Title: WD repeat-containing protein 74 isoform X3 (WDR74), Sus scrofa

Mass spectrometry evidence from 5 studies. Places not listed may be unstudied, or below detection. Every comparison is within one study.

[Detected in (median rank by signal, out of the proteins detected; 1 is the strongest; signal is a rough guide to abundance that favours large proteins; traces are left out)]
- cecum	rank 1700 of 3500 (1 study)
- ileum	rank 1700 of 3300 (1 study)
- stomach pylorus	rank 2000 of 3000 (1 study)
- granulosa cells	rank 2400 of 4300 (1 study)
- jejunum	rank 2200 of 3500 (1 study)
- anterior pituitary cells	rank 3400 of 6400 (1 study)
- pancreatic ductal organoids	rank 3900 of 8300 (1 study)
- pancreas	rank 4500 of 6900 (1 study)